NGLY1 – Peptide-N(4)-(N-acetyl-beta-glucosaminyl)asparagine amidase in Homo sapiens (entries 1 to 208 of 416)

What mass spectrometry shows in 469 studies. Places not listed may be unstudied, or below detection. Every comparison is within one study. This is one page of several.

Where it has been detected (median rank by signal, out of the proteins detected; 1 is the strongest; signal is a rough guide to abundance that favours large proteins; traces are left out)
myotubes | rank 440 of 4800 (1 study)
mature monocyte-derived dendritic cells | rank 780 of 3800 (1 study)
Burkitt lymphoma tumor | rank 890 of 4900 (1 study)
NALM-6 cells | rank 1500 of 8100 (1 study)
sperm | rank 980 of 3300 (8 studies, middle half 700 to 1300)
monocyte-derived mature dendritic cells (Homo sapiens with Human alphaherpesvirus 2) | rank 1200 of 3900 (1 study)
monocyte-derived mature dendritic cells | rank 1200 of 3900 (1 study)
mature monocyte-derived dendritic cells (Homo sapiens with human herpesvirus 2) | rank 1200 of 3800 (1 study)
KMS-34 cells | rank 1400 of 4700 (1 study)
Hep3B2.1-7 cells | rank 1800 of 6600 (1 study)
U1 cells (Homo sapiens with Human immunodeficiency virus 1) | rank 1800 of 6400 (1 study)
soleus muscle | rank 1400 of 3600 (1 study)
T-ALL cells | rank 2000 of 7500 (1 study)
RC-K8 cells | rank 2100 of 7800 (1 study)
NCI-H929 cells | rank 2200 of 8500 (1 study)
SNU-423 cells | rank 2000 of 6600 (1 study)
AMO-1 cells | rank 1800 of 5300 (1 study)
exocrine pancreas | rank 1900 of 5800 (2 studies, 1300 to 2500)
K562 cells | rank 2000 of 6200 (20 studies, middle half 1700 to 2500)
22Rv1 cells | rank 2300 of 7000 (2 studies, 1300 to 3200)
skeletal muscle fibers | rank 1500 of 2800 (2 studies, 1300 to 1600)
LP-1 cells | rank 2500 of 8100 (1 study)
skeletal muscle | rank 1800 of 4400 (4 studies, 1400 to 2600)
blood | rank 1600 of 3400 (1 study)
fibroblasts | rank 2400 of 7300 (1 study)
monocyte-derived mature dendritic cells (Homo sapiens with Human alphaherpesvirus 1) | rank 1800 of 3900 (1 study)
TEX cells | rank 2400 of 6800 (1 study)
imBMEP-A cells | rank 1700 of 3500 (1 study)
HFFF2 cells (Homo sapiens with Human betaherpesvirus 5) | rank 2400 of 6800 (1 study)
U937 cells | rank 2200 of 5400 (6 studies, 1400 to 3000)
AML blasts | rank 2300 of 5800 (2 studies, 1900 to 2700)
HFFF-TERT fibroblasts (Homo sapiens with Human betaherpesvirus 5) | rank 2500 of 7000 (2 studies, 1500 to 3500)
fibroblasts (Homo sapiens with Murine respirovirus) | rank 2600 of 7300 (1 study)
KBM-7 cells | rank 2600 of 7500 (1 study)
BLM cells | rank 2700 of 7700 (1 study)
VCaP cells | rank 2400 of 6300 (2 studies, 1900 to 2900)
Kasumi-1 cells | rank 2000 of 4200 (3 studies, 1300 to 3900)
midbrain organoids | rank 2400 of 6300 (1 study)
NCI-H1975 cells | rank 2800 of 7900 (1 study)
head and neck squamous cell carcinoma tumor | rank 3000 of 9200 (1 study)
SaOS-2 cells | rank 2600 of 7000 (1 study)
pleura | rank 2300 of 5500 (1 study)
CD8+ T cells | rank 1700 of 2900 (1 study)
lymphoma cell lines | rank 3100 of 9100 (1 study)
1321N1 cells | rank 3400 of 11000 (1 study)
OCI-Ly1 cells | rank 2900 of 7900 (1 study)
H460 cells | rank 2600 of 6500 (1 study)
granulosa cells | rank 2500 of 5700 (1 study)
OPM-2 cells | rank 3000 of 8100 (1 study)
primary hepatocytes | rank 2400 of 5400 (2 studies, 1000 to 3800)
DAOY cells | rank 2800 of 7000 (1 study)
mammary xenograft tumor (Homo sapiens with Mus musculus) | rank 3000 of 8100 (1 study)
ML-2 cells | rank 2500 of 5800 (1 study)
CD34+ bone marrow cells | rank 2100 of 4100 (1 study)
MOLT-4 cells | rank 2500 of 5600 (2 studies, 2000 to 3000)
medulloblastoma tumor | rank 3100 of 8300 (1 study)
BT12 cells | rank 1600 of 2400 (1 study)
blood platelets | rank 2100 of 3700 (2 studies, 1900 to 2200)
MM.1S cells | rank 2600 of 5600 (8 studies, middle half 2000 to 2900)
CD34+ hematopoietic stem/progenitor cells | rank 2900 of 7000 (1 study)
K029A cells | rank 2800 of 6600 (1 study)
platelets | rank 2100 of 3500 (3 studies, 1400 to 2400)
THP-1 cells | rank 2800 of 6100 (8 studies, middle half 2300 to 3300)
NCI-H1568 cells | rank 3000 of 7200 (1 study)
white matter | rank 2900 of 6900 (1 study)
Jurkat cells | rank 3100 of 7500 (8 studies, middle half 2700 to 4200)
MFM223 and MDA-MB-231 cells | rank 2900 of 6900 (1 study)
induced hepatocytes | rank 2700 of 5900 (1 study)
SH-SY5Y cells | rank 3400 of 8900 (6 studies, 1900 to 5100)
HCCLM3 cells | rank 2700 of 5800 (1 study)
HFFF2 cells | rank 2900 of 6700 (1 study)
JJN-3 cells | rank 3300 of 8400 (1 study)
mobilized peripheral blood CD34+ cells | rank 3300 of 8300 (1 study)
THP-1 macrophages (Homo sapiens with Vaccinia virus) | rank 3100 of 7200 (1 study)
PC-3 cells | rank 3100 of 7500 (5 studies, 1300 to 3800)
iPSC-derived dopaminergic neurons | rank 3400 of 8800 (1 study)
Ramos cells | rank 2700 of 5500 (4 studies, 2600 to 2900)
SK-MEL-2 cells | rank 3000 of 6600 (1 study)
mammary epithelial and breast cancer cell lines | rank 2400 of 4300 (1 study)
iPSC-derived neurons | rank 3000 of 6900 (5 studies, 1300 to 4800)
mesenchymal stem cells | rank 3100 of 6900 (2 studies, 2200 to 4000)
SET-2 cells | rank 2900 of 5900 (1 study)
CCRF-CEM cells | rank 2200 of 3600 (1 study)
foreskin fibroblasts | rank 3200 of 7200 (1 study)
BT-549 cells | rank 3200 of 7200 (2 studies, 3100 to 3300)
peripheral blood mononuclear cells | rank 2900 of 6100 (4 studies, 2100 to 4000)
differentiated neural progenitor cells | rank 2900 of 5900 (1 study)
mesangial cells | rank 3100 of 6800 (1 study)
heart left ventricle | rank 3100 of 6800 (2 studies, 2800 to 3400)
A549 cells (Homo sapiens with Influenza A virus) | rank 3600 of 8800 (2 studies, 2700 to 4400)
SK-MEL-28 cells | rank 3900 of 11000 (1 study)
PSN1 cells | rank 3600 of 8900 (1 study)
Flp-In T-REx 293 cells | rank 3500 of 8300 (1 study)
Mono-Mac-6 cells | rank 2900 of 6000 (1 study)
pancreatic islets | rank 3200 of 6900 (1 study)
iPSC-derived neuronal cells | rank 3400 of 7600 (1 study)
cortical organoids | rank 2500 of 4100 (2 studies, 2200 to 2800)
HepAD38 cells | rank 2600 of 4400 (1 study)
HL-60 cells | rank 2900 of 5500 (4 studies, 2600 to 3500)
parietal cortex | rank 2300 of 3700 (1 study)
ARPE-19 cells | rank 3100 of 6600 (2 studies, 2500 to 3700)
KG-1 cells | rank 3000 of 6000 (1 study)
HEK293T cells | rank 3300 of 7100 (19 studies, middle half 2600 to 3800)
induced neurons | rank 3300 of 7000 (4 studies, 1800 to 4900)
SW1463 cells | rank 3600 of 8600 (1 study)
bone marrow plasma cells | rank 2800 of 4900 (2 studies, 2500 to 3100)
A2780 cells | rank 3400 of 7600 (2 studies, 3200 to 3700)
brain organoids (Homo sapiens with Oropouche virus) | rank 2800 of 5200 (1 study)
adrenal gland | rank 3300 of 6900 (2 studies, 2700 to 3900)
HEL92.1.7 cells | rank 3000 of 5800 (1 study)
SUM159PT cells | rank 3100 of 6000 (4 studies, 2300 to 3600)
SK-MEL-147 cells | rank 3500 of 8000 (1 study)
VL-17A cells | rank 3100 of 6100 (1 study)
embryoid bodies | rank 3400 of 7200 (1 study)
synovial membrane | rank 3300 of 7000 (1 study)
BT-474 cells | rank 3100 of 6100 (3 studies, 2400 to 4600)
CA1 region of hippocampus | rank 2900 of 5300 (1 study)
D283 Med cells | rank 3900 of 9600 (1 study)
LNCaP cells | rank 3200 of 6400 (4 studies, 3100 to 4900)
naive T cells | rank 2900 of 5400 (1 study)
umbilical vein endothelial cells | rank 3200 of 6500 (1 study)
leukemic stem/progenitor cells | rank 3500 of 7800 (1 study)
iPSC-derived cardiomyocytes | rank 4200 of 11000 (1 study)
lentoid bodies | rank 3800 of 8700 (1 study)
MRC-5 cells | rank 3100 of 5900 (1 study)
SK-BR-3 cells | rank 3000 of 5700 (2 studies, 2400 to 3600)
EOL-1 cells | rank 3100 of 5900 (1 study)
left ventricle | rank 3200 of 6100 (2 studies, 2900 to 3500)
MDA-MB-231-LM2 cells | rank 3000 of 5600 (1 study)
renal proximal tubular epithelial cells | rank 3200 of 6400 (1 study)
induced pluripotent stem cells | rank 3600 of 7800 (11 studies, middle half 3200 to 4300)
renal proximal tubular epithelial cells (Homo sapiens with BK polyomavirus) | rank 3300 of 6400 (1 study)
H1299 cells | rank 3500 of 7300 (3 studies, 2600 to 4000)
Huh7 cells (Homo sapiens with SARS coronavirus) | rank 3300 of 6500 (1 study)
HAP1 cells | rank 3500 of 7100 (10 studies, middle half 3300 to 3700)
iPSC-derived neural cells | rank 3700 of 8300 (1 study)
MIA PaCa-2 cells | rank 3200 of 6100 (5 studies, 2400 to 4500)
hematopoietic stem cells | rank 2400 of 3500 (1 study)
Huh7 cells | rank 3600 of 7900 (6 studies, 2400 to 4200)
cerebral organoids | rank 3600 of 7500 (3 studies, 2900 to 4000)
skin | rank 3000 of 5400 (1 study)
peripheral blood leukemia cells | rank 3100 of 5700 (2 studies, 2900 to 3300)
iPSC-derived retinal pigment epithelium | rank 3600 of 7600 (1 study)
kidney tubular epithelial cells | rank 4000 of 9200 (1 study)
MDA-MB-231 cells | rank 3400 of 6800 (10 studies, middle half 3200 to 4300)
THP-1 macrophages | rank 3100 of 5500 (3 studies, 760 to 3500)
PL-21 cells | rank 3200 of 5700 (1 study)
2-cell embryo | rank 3300 of 6100 (1 study)
NCI-H2030 cells | rank 3800 of 7900 (1 study)
MEG-01 cells | rank 3600 of 7300 (2 studies, 2800 to 4400)
placenta barrier model | rank 3500 of 7000 (1 study)
dental pulp stem cells | rank 2800 of 4400 (1 study)
KG-1a cells | rank 3300 of 6000 (1 study)
PLB-985 cells | rank 3300 of 5900 (1 study)
medulloblastoma | rank 3700 of 7700 (2 studies, 3000 to 4400)
T47D cells | rank 3300 of 6200 (2 studies, 3200 to 3500)
brain | rank 3400 of 6300 (1 study)
Huh7 cells (Homo sapiens with MERS coronavirus) | rank 3500 of 6900 (1 study)
colon | rank 3200 of 5600 (2 studies, 1800 to 4600)
A431 cells | rank 3800 of 7900 (1 study)
kidney tubules | rank 3000 of 5000 (1 study)
DU145 cells | rank 3400 of 6200 (2 studies)
MRC-5 cells (Homo sapiens with Simian adenovirus Y25 with Severe acute respiratory syndrome coronavirus 2) | rank 3300 of 5900 (1 study)
germinal vesicle oocytes | rank 3400 of 6000 (1 study)
Ewing sarcoma cells | rank 3700 of 7300 (1 study)
MM6 cells | rank 3400 of 5900 (1 study)
pericytes | rank 3500 of 6500 (1 study)
pancreatic cancer cells | rank 3700 of 7000 (2 studies, 3500 to 3800)
CD4+ T cells | rank 3800 of 7700 (2 studies, 3200 to 4500)
pericytes (Homo sapiens with Human immunodeficiency virus 1 with Severe acute respiratory syndrome coronavirus 2) | rank 3500 of 6500 (1 study)
hippocampus | rank 3200 of 5300 (1 study)
memory T cells | rank 3300 of 5500 (1 study)
AGS cells | rank 3200 of 5300 (3 studies, 3100 to 3900)
NB1 cells | rank 4000 of 8300 (2 studies, 3800 to 4200)
colorectal adenoma | rank 3500 of 6300 (2 studies, 3400 to 3500)
perirhinal cortex | rank 3100 of 4900 (1 study)
testis | rank 3300 of 5700 (1 study)
RS4;11 cells | rank 3400 of 5800 (1 study)
AML cells | rank 3400 of 6000 (3 studies, 2300 to 4100)
iPSC-derived cardioids | rank 3000 of 4600 (1 study)
BT-20 cells | rank 4000 of 8100 (1 study)
cultured adipocytes | rank 3400 of 6000 (1 study)
MV4-11 cells | rank 3600 of 6700 (5 studies, 2100 to 4100)
cardiac organoids | rank 3200 of 5200 (2 studies, 2600 to 3900)
entorhinal cortex | rank 3100 of 4800 (1 study)
OCI-AML3 cells | rank 3000 of 4500 (2 studies, 1800 to 4200)
RKO cells | rank 3800 of 7000 (3 studies, 3300 to 4200)
pericytes (Homo sapiens with Severe acute respiratory syndrome coronavirus 2) | rank 3600 of 6500 (1 study)
HT-1080 cells | rank 4200 of 8500 (2 studies, 3500 to 4800)
ME-1 cells | rank 3400 of 5800 (1 study)
tumor | rank 3600 of 6200 (1 study)
EA.hy926 cells | rank 4000 of 7900 (2 studies, 3800 to 4200)
iPSC-derived midbrain dopaminergic neurons | rank 3700 of 6800 (2 studies, 3600 to 3900)
U-87 MG cells | rank 4000 of 7900 (2 studies, 3700 to 4300)
left atrium | rank 3300 of 5300 (1 study)
ovarian tumor | rank 3900 of 7300 (3 studies, 3600 to 4300)
HFFF-TERT fibroblasts | rank 3600 of 6400 (2 studies, 3000 to 4200)
neural progenitor cells | rank 3900 of 7500 (2 studies, 3200 to 4700)
breast | rank 3900 of 7300 (1 study)
anterior lens capsule | rank 3400 of 5500 (1 study)
embryonic stem cells | rank 4300 of 9000 (3 studies, 2500 to 4500)
cholangiocytes | rank 4000 of 7500 (1 study)
NB4 cells | rank 3500 of 6000 (1 study)
HFFF-TERT fibroblasts (Homo sapiens with human cytomegalovirus) | rank 3500 of 5800 (1 study)
HepG2 cells | rank 4100 of 7900 (10 studies, middle half 3400 to 4500)
LS180 cells | rank 4800 of 11000 (1 study)
skin organoid epidermis | rank 3900 of 7100 (1 study)
A549-ACE2 cells | rank 3700 of 6300 (1 study)